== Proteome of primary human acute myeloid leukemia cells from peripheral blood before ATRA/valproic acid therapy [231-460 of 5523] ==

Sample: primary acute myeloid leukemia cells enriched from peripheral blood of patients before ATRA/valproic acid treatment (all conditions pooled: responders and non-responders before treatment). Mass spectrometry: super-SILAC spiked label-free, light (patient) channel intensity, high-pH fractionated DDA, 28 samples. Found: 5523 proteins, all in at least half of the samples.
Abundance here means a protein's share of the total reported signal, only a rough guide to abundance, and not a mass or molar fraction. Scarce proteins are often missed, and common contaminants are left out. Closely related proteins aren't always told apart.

231. RPS6 | 0.07%
232. ITGAM | 0.07%
233. ARPC1B | 0.07%
234. EIF3A | 0.069%
235. SNRPD3 | 0.069%
236. RNH1 | 0.069%
237. GOT2 | 0.069%
238. CCT2 | 0.069%
239. DDOST | 0.069%
240. APEX1 | 0.068%
241. U2AF2 | 0.068%
242. ALB | 0.068%
243. FUS | 0.067%
244. ATP5PO | 0.067%
245. PGAM1 | 0.067%
246. SPTAN1 | 0.067%
247. PRKCSH | 0.066%
248. TPR | 0.066%
249. PRDX6 | 0.066%
250. COMT | 0.066%
251. DHX15 | 0.066%
252. LGALS1 | 0.066%
253. SRSF2 | 0.066%
254. UGGT1 | 0.066%
255. KHSRP | 0.066%
256. HLA-A | 0.065%
257. GNB2 | 0.065%
258. CA1 | 0.065%
259. HSD17B4 | 0.064%
260. RPL13 | 0.064%
261. ACTR2 | 0.064%
262. RPL7A | 0.064%
263. PA2G4 | 0.064%
264. PABPC1 | 0.063%
265. GSTK1 | 0.063%
266. VDAC2 | 0.063%
267. SPTBN1 | 0.063%
268. HK1 | 0.062%
269. IMMT | 0.062%
270. SLC25A5 | 0.062%
271. DLD | 0.062%
272. NUP210 | 0.062%
273. CAPZA1 | 0.062%
274. CCT3 | 0.062%
275. RPL27 | 0.062%
276. ANXA3 | 0.061%
277. CCT5 | 0.061%
278. APMAP | 0.061%
279. RCC2 | 0.061%
280. MT-CO2 | 0.061%
281. CCAR2 | 0.061%
282. ANXA7 | 0.06%
283. PDIA4 | 0.06%
284. HNRNPH3 | 0.06%
285. RNASE3 | 0.06%
286. CPT1A | 0.06%
287. MYO1G | 0.059%
288. RPL10A | 0.059%
289. YWHAG | 0.059%
290. FERMT3 | 0.059%
291. PPP1CA | 0.059%
292. PCBP2 | 0.058%
293. ME2 | 0.057%
294. RPL23A | 0.057%
295. SUPT16H | 0.057%
296. CHD4 | 0.057%
297. TMPO | 0.057%
298. SSB | 0.057%
299. RPS11 | 0.057%
300. VDAC3 | 0.057%
301. PRDX5 | 0.057%
302. CCT4 | 0.057%
303. AZU1 | 0.056%
304. RPS19 | 0.055%
305. ACLY | 0.055%
306. SDHA | 0.055%
307. NDUFS1 | 0.055%
308. STIP1 | 0.054%
309. SEPTIN1 | 0.054%
310. HBD | 0.054%
311. RPL30 | 0.054%
312. ACAT1 | 0.054%
313. CCT6A | 0.053%
314. EIF5A/EIF5AL1 | 0.053%
315. RPS13 | 0.053%
316. ATP2A2 | 0.053%
317. FH | 0.052%
318. RALY | 0.052%
319. RPL8 | 0.052%
320. NME2 | 0.052%
321. RAC2 | 0.052%
322. SOD2 | 0.052%
323. CCT7 | 0.052%
324. ELANE | 0.051%
325. SMC1A | 0.051%
326. RAB7A | 0.051%
327. TSPO | 0.051%
328. RAB11B/RAB11A | 0.051%
329. SOD1 | 0.051%
330. TP53BP2 | 0.051%
331. MCM4 | 0.051%
332. SRSF7 | 0.05%
333. CAPG | 0.05%
334. MCM3 | 0.05%
335. B2M | 0.05%
336. SMC3 | 0.05%
337. CPNE1 | 0.049%
338. TPM4 | 0.049%
339. RPL18 | 0.049%
340. SMARCA5 | 0.049%
341. MCM6 | 0.049%
342. CTSC | 0.049%
343. RPL22 | 0.049%
344. FTL | 0.049%
345. PSAP | 0.048%
346. RPL12 | 0.048%
347. MDH1 | 0.048%
348. HDGF | 0.048%
349. HNRNPDL | 0.048%
350. ARF1 | 0.048%
351. RPS9 | 0.048%
352. ARPC2 | 0.048%
353. DDX1 | 0.048%
354. STING1 | 0.047%
355. FUBP1 | 0.047%
356. PRG2 | 0.047%
357. RPS16 | 0.047%
358. TRA2B | 0.047%
359. NUDT21 | 0.047%
360. MCM7 | 0.047%
361. GCA | 0.047%
362. MCM2 | 0.047%
363. LTA4H | 0.047%
364. LONP1 | 0.047%
365. STOM | 0.047%
366. SNRPD1 | 0.046%
367. SNRNP70 | 0.046%
368. PSME1 | 0.046%
369. DOCK2 | 0.046%
370. DEK | 0.046%
371. U2AF1 | 0.046%
372. LBR | 0.046%
373. ATP5F1C | 0.046%
374. RUVBL2 | 0.046%
375. RPS17 | 0.045%
376. PNP | 0.045%
377. CAPZB | 0.045%
378. HYOU1 | 0.045%
379. ATP5PD | 0.045%
380. ALDOC | 0.045%
381. ARHGDIA | 0.045%
382. COPB1 | 0.045%
383. LMAN2 | 0.044%
384. RPS12 | 0.044%
385. RHOA | 0.044%
386. SMARCC2 | 0.044%
387. RPL11 | 0.044%
388. XPO1 | 0.044%
389. GATD3 | 0.044%
390. RPL17 | 0.044%
391. RBM39 | 0.044%
392. RUVBL1 | 0.044%
393. RPL23 | 0.044%
394. MYL12A | 0.043%
395. SSRP1 | 0.043%
396. PUF60 | 0.043%
397. SAFB | 0.043%
398. DECR1 | 0.043%
399. DDB1 | 0.043%
400. CAPNS1 | 0.043%
401. RPS10 | 0.043%
402. NAPA | 0.043%
403. RPS15A | 0.043%
404. SHMT2 | 0.043%
405. NIPSNAP3A | 0.042%
406. RTCB | 0.042%
407. H1-10 | 0.042%
408. ECHS1 | 0.042%
409. SRP14 | 0.042%
410. SF3A3 | 0.042%
411. ERLIN2 | 0.042%
412. MAN2B1 | 0.042%
413. YWHAB | 0.042%
414. G6PD | 0.042%
415. ETFB | 0.042%
416. SQOR | 0.042%
417. PLIN3 | 0.042%
418. DDX5 | 0.042%
419. COPB2 | 0.042%
420. SF3A1 | 0.042%
421. PTMA | 0.042%
422. VPS35 | 0.042%
423. TOP1 | 0.042%
424. BCAP31 | 0.042%
425. RPL13A | 0.042%
426. RAB14 | 0.042%
427. COX5A | 0.042%
428. RAB1A | 0.041%
429. SERPINA1 | 0.041%
430. ANP32B | 0.041%
431. PFKL | 0.041%
432. PARK7 | 0.041%
433. ATP1A1 | 0.041%
434. CYB5R3 | 0.041%
435. RPL6 | 0.041%
436. PDHB | 0.04%
437. CAPN1 | 0.04%
438. PSME2 | 0.04%
439. RAP1B/RAP1BL | 0.04%
440. SRRT | 0.04%
441. VCL | 0.039%
442. RNASE2 | 0.039%
443. EPRS1 | 0.039%
444. NSF | 0.039%
445. SEPTIN7 | 0.039%
446. PYGL | 0.038%
447. RPL9 | 0.038%
448. LUC7L2 | 0.038%
449. RPL14 | 0.038%
450. RPS14 | 0.038%
451. AIFM1 | 0.038%
452. TARDBP | 0.038%
453. IFI16 | 0.038%
454. DDX39A | 0.038%
455. ALYREF | 0.038%
456. PPP2R1A | 0.037%
457. PEBP1 | 0.037%
458. SNRPB/SNRPN | 0.037%
459. ADAR | 0.037%
460. RPL21 | 0.037%